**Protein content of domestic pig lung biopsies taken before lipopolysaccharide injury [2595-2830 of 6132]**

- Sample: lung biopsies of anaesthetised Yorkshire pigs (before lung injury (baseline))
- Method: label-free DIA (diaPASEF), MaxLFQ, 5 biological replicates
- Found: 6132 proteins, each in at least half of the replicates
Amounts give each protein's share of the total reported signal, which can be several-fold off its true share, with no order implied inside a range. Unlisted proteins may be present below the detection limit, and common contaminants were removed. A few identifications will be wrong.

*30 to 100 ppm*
Ig-like domain-containing protein (A0A287ADE7); A0A287AU00; A0A287BA54; Ig-like domain-containing protein (A0A287BH28); A0A5G2Q9D7; A0A5G2QNQ4; CD99 antigen (A0A8W4FHP1); Ubiquitin-like protein 5 (A0A8W4FN52); ATP binding cassette subfamily A member 9 (ABCA9); ATP binding cassette subfamily B member 7 (ABCB7); Actin binding LIM protein 1 (ABLIM1); Acyl-CoA binding domain containing 3 (ACBD3); Lysosomal acid phosphatase (ACP2); Acid phosphatase 6, lysophosphatidic (ACP6); Acyl-CoA synthetase long chain family member 4 (ACSL4); Propionate--CoA ligase (ACSS2); receptor protein serine/threonine kinase (ACVRL1); Adiposis regulatory factor (ADIRF); Actin filament associated protein 1 like 2 (AFAP1L2); Protein argonaute-3 (AGO3); Alkylglycerone-phosphate synthase (AGPS); non-specific serine/threonine protein kinase (AKT2); Alanyl aminopeptidase, membrane (ANPEP); Apolipoprotein D (APOD); ADP ribosylation factor GTPase activating protein 3 (ARFGAP3); ADP ribosylation factor guanine nucleotide exchange factor 1 (ARFGEF1); Rho guanine nucleotide exchange factor 12 (ARHGEF12); Armadillo repeat-containing protein 6 (ARMC6); ArfGAP with SH3 domain, ankyrin repeat and PH domain 1 (ASAP1); Aspartoacylase (ASPA).
Autophagy protein 5 (ATG5); BRISC and BRCA1-A complex member 2 (BABAM2); BAG cochaperone 3 (BAG3); BCL2 like 13 (BCL2L13); Bone marrow stromal cell antigen 2 (BST2); Complement C1q subcomponent subunit A (C1QA); calcium/calmodulin-dependent protein kinase (CAMK2G); Calcyphosin isoform a (CAPS); Capping protein regulator and myosin 1 linker 1 (CARMIL1); CASK interacting protein 2 (CASKIN2); Tetraspanin (CD151); CD248 molecule (CD248); CD276 molecule (CD276); Fatty acid translocase/CD36 (CD36); Cyclin-dependent kinase 6 (CDK6); chitinase (CHIA); Methylosome subunit pICln (CLNS1A); Collectin-12 (COLEC12); COMM domain containing 4 (COMMD4); COP9 signalosome subunit 7A (COPS7A); Cytochrome c oxidase subunit 4 (COX4I2); Carnitine O-acetyltransferase (CRAT); Cellular repressor of E1A stimulateds 1 (CREG1); protein disulfide-isomerase (CRELD2); CTP synthase (CTPS2); Procathepsin L (CTSL); Cytochrome P450 family 4 subfamily B member 1 (CYP4B1); Cytohesin 1 (CYTH1); Death associated protein (DAP); RNA helicase (DDX23).
Density-regulated protein (DENR); Early endosome antigen 1 (EEA1); Translation initiation factor eIF2B subunit gamma (EIF2B3); eIF-2B GDP-GTP exchange factor subunit epsilon (EIF2B5); Endoglin (ENG); Erythrocyte membrane protein band 4.1 like 3 (EPB41L3); Epidermal growth factor receptor pathway substrate 15 like 1 (EPS15L1); Endoplasmic reticulum lectin (ERLEC1); FAM3 metabolism regulating signaling molecule C (FAM3C); Fucose kinase (FCSK); Fibroblast growth factor (FGF2); Pre-mRNA 3'-end-processing factor FIP1 (FIP1L1); protein-ribulosamine 3-kinase (FN3KRP); Farnesyltransferase, CAAX box, alpha (FNTA); Fucose-1-phosphate guanylyltransferase (FPGT); Protein FRG1 (FRG1); G3BP stress granule assembly factor 2 (G3BP2); Grancalcin (GCA); Glycine C-acetyltransferase (GCAT); Gem nuclear organelle associated protein 5 (GEMIN5); glycerol kinase (GK); Galactosidase beta 1 like (GLB1L); Glutamine synthetase (GLUL); Glycoprotein M6A (GPM6A); Very-long-chain (3R)-3-hydroxyacyl-CoA dehydratase (HACD2); Tyrosine-protein kinase (HCK); Heteroous nuclear ribonucleoprotein L like (HNRNPLL); Homer protein homolog 3 isoform X1 (HOMER3); Hippocalcin-like protein 1 (HPCAL1); EF-hand domain-containing protein (I3LG91).
I3LJ48; Isocitrate dehydrogenase [NAD] subunit, mitochondrial (IDH3B); Interferon induced protein with tetratricopeptide repeats 2 (IFIT2); Interferon induced protein with tetratricopeptide repeats 3 (IFIT3); Insulin like growth factor 2 mRNA binding protein 2 (IGF2BP2); IKBKB interacting protein (IKBIP); Integrin-linked kinase-associated serine/threonine phosphatase 2C (ILKAP); Immunoglobulin superfamily containing leucine-rich repeat protein (ISLR); Integrin subunit alpha 2 (ITGA2); Intersectin 1 (ITSN1); Kinesin-like protein (KIF2A); Importin subunit alpha (KPNA3); Transmembrane protein 14C (LOC100517166); Cytochrome b-c1 complex subunit 6 (LOC100524873); NIPSNAP domain-containing protein (LOC100739365); Leucine rich repeat containing 25 (LRRC25); LSM14A mRNA processing body assembly factor (LSM14A); LUC7 like 2, pre-mRNA splicing factor (LUC7L2); Alpha-mannosidase (MAN2A1); Mitogen-activated protein kinase kinase kinase 20 (MAP3K20); Microtubule associated protein RP/EB family member 2 (MAPRE2); MYC associated zinc finger protein (MAZ); Myoglobin (MB); Metallo-beta-lactamase domain-containing protein 1 (MBLAC1); F-actin monooxygenase (MICAL1); Protein MON2 homolog (MON2); Motile sperm domain containing 2 (MOSPD2); Maestro heat like repeat family member 1 (MROH1); NADH dehydrogenase [ubiquinone] 1 alpha subcomplex subunit 6 (NDUFA6); NADH dehydrogenase [ubiquinone] iron-sulfur protein 8, mitochondrial (NDUFS8).
NECAP endocytosis associated 1 (NECAP1); NIMA related kinase 7 (NEK7); Negative elongation factor complex member B (NELFB); Nitric oxide synthase-interacting protein (NOSIP); Nuclear respiratory factor 1 (NRF1); Negative regulator of ubiquitin like proteins 1 (NUB1); Nucleoporin 62 (NUP62); Nuclear pore complex protein Nup98-Nup96 (NUP98); O-acetyl-ADP-ribose deacetylase 1 (OARD1); Oxysterol-binding protein (OSBPL3); Par-6 family cell polarity regulator beta (PARD6B); Poly [ADP-ribose] polymerase (PARP3); Parvin gamma (PARVG); PBX homeobox interacting protein 1 (PBXIP1); Propionyl-CoA carboxylase alpha chain, mitochondrial (PCCA); Protocadherin 1 (PCDH1); PEST proteolytic signal-containing nuclear protein (PCNP); Programmed cell death protein 4 (PDCD4); Programmed cell death 5 (PDCD5); Phosducin like 3 (PDCL3); 2',5'-phosphodiesterase 12 isoform 1 (PDE12); Phosphate regulating endopeptidase homolog X-linked (PHEX); Pleckstrin homology like domain family B member 1 (PHLDB1); 1-phosphatidylinositol 4-kinase (PI4KA); protein kinase C (PKN2); 1-phosphatidylinositol 4,5-bisphosphate phosphodiesterase (PLCB3); Pleckstrin homology domain containing O2 (PLEKHO2); Phospholipid phosphatase 1 (PLPP1); DNA-directed RNA polymerase subunit beta (POLR2B); DNA-directed RNA polymerases I, II, and III subunit RPABC1 (POLR2E).
DNA-directed RNA polymerases I, II, and III subunit RPABC3 (POLR2H); inorganic diphosphatase (PPA2); Protein phosphatase 1 regulatory subunit 8 (PPP1R8); Protein phosphatase 6 regulatory subunit 1 (PPP6R1); Major prion protein (PRNP); Pre-mRNA processing factor 4 (PRPF4); Protein PRRC1 (PRRC1); Exopolyphosphatase PRUNE1 (PRUNE1); Proteasome activator complex subunit 3 (PSME3); protein-tyrosine-phosphatase (PTPRG); RalA binding protein 1 (RALBP1); Receptor activity modifying protein 2 (RAMP2); RAN binding protein 3 (RANBP3); Ran GTPase activating protein 1 (RANGAP1); Ribonucleoprotein, PTB binding 1 (RAVER1); RB binding protein 5, histone lysine methyltransferase complex subunit (RBBP5); RNA binding motif protein 12 (RBM12); Retinol dehydrogenase 11 (RDH11); Regulator of G protein signaling 10 (RGS10); RHOB (RHOB); Receptor interacting serine/threonine kinase 1 (RIPK1); Regulator of microtubule dynamics 1 (RMDN1); Ribonuclease T2 (RNASET2); Ring finger protein 123 (RNF123); Rho-associated protein kinase (ROCK1); Replication protein A2 (RPA2); Histone deacetylase complex subunit SAP18 (SAP18); NAD(+) hydrolase SARM1 (SARM1); SET binding factor 2 (SBF2); Secernin-2 (SCRN2).
Serpin B8 isoform a (SERPINB8); [histone H3]-lysine(4) N-methyltransferase (SETD7); Protein shisa-4 (SHISA4); Tetratricopeptide repeat protein 37 (SKIC3); Ig-like domain-containing protein (SLA-8); Mitochondrial glutamate carrier 1 isoform X1 (SLC25A22); Solute carrier family 35 member B2 (SLC35B2); SWI/SNF related, matrix associated, actin dependent regulator of chromatin subfamily c member 1 (SMARCC1); SWI/SNF related, matrix associated, actin dependent regulator of chromatin, subfamily d, member 2 (SMARCD2); Structural maintenance of chromosomes flexible hinge domain containing 1 (SMCHD1); sphingomyelin phosphodiesterase (SMPD2); Vacuolar-sorting protein SNF8 (SNF8); Sorting nexin 18 (SNX18); Spondin-1 (SPON1); CBM20 domain-containing protein (STBD1); Serine/threonine-protein kinase 25 (STK25); Striatin-4 (STRN4); Syntaxin 4 (STX4); Sulfotransferase (SULT1C4); Sad1 and UNC84 domain containing 1 (SUN1); Transcription elongation factor SPT5 (SUPT5H); Transforming acidic coiled-coil containing protein 3 (TACC3); TBC1 domain family member 1 (TBC1D1); Tubulin folding cofactor C (TBCC); TBL1X/Y related 1 (TBL1XR1); Thymocyte selection associated family member 2 (THEMIS2); Translocase of inner mitochondrial membrane 44 (TIMM44); Transmembrane protein 106B (TMEM106B); Transmembrane protein 119 (TMEM119); Transmembrane protein 50B (TMEM50B).
Thioredoxin-related transmembrane protein 2 (TMX2); Transformer 2 alpha homolog (TRA2A); TNF receptor associated protein 1 (TRAP1); Trafficking protein particle complex subunit 6B (TRAPPC6B); Triple QxxK/R motif-containing protein (TRIQK); tRNA (guanine(37)-N1)-methyltransferase (TRMT5); Tubulin beta chain (TUBB4A); UDP-N-acetylglucosamine pyrophosphorylase 1 like 1 (UAP1L1); NEDD8-activating enzyme E1 catalytic subunit (UBA3); Ubiquitin conjugating enzyme E2 H (UBE2H); Ubiquitin-conjugating enzyme E2 Z (UBE2Z); Ubiquitin family domain containing 1 (UBFD1); Uroporphyrinogen decarboxylase (UROD); Upstream transcription factor 1 (USF1); Ubiquitin carboxyl-terminal hydrolase 47 (USP47); WD repeat domain 37 (WDR37); WD repeat domain 54 (WDR54); WD repeat domain phosphoinositide-interacting protein 2 (WIPI2); Serine/threonine-protein kinase WNK1 (WNK1); WWC family member 3 (WWC3); p125 (XPC); 5'-3' exoribonuclease (XRN2); Yes1 associated transcriptional regulator (YAP1); Protein archease (ZBTB8OS); Zinc finger CCCH domain-containing protein 15 (ZC3H15); Zinc finger FYVE domain-containing protein 21 isoform 2 (ZFYVE21).